**Compounds identified in a pilsner beer (Hordeum vulgare)**

A pilsner, a pale lager brewed from malted barley and hops, was analysed by liquid chromatography with tandem mass spectrometry. Compounds were named by matching fragment spectra against reference libraries, as part of a broad survey of foods.

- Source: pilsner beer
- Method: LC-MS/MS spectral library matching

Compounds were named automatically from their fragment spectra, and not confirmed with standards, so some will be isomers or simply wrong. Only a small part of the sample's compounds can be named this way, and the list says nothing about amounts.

- 1-beta-D-Glucopyranosyl-tryptophan
- Feruloylagmatine
- Feruloylputrescine
- Glycerophosphocholine
- pyroGlu-Pro
- Tetrahydroharman-3-carboxylic acid
- Tryptophan
- Tyrosine

Feruloylagmatine and feruloylputrescine are hydroxycinnamic acid amides that are characteristic of barley. They carry over from the malt into the beer. Tetrahydroharman-3-carboxylic acid forms in fermented drinks, and the glucosylated tryptophan and pyroglutamyl-proline probably come from malting, kilning and the breakdown of grain proteins.